Cwc27 (PPIase cyclophilin-type domain-containing protein) in Cavia porcellus [A0A286XTV4]

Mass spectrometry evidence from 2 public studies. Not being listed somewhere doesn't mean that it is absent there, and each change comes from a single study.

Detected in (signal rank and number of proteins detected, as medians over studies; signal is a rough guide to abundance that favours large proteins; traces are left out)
- retina [#2900 of 6600 (1 study)]
- choroid [#3200 of 6700 (1 study)]
- sclera [#3100 of 6100 (1 study)]

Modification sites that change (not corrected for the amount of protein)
- T411 phosphorylation (XP_003461645.1): aortic constriction plus isoproterenol heart failure vs sham control [left ventricle free wall of guinea pig hearts]: 1.7x lower (n=4)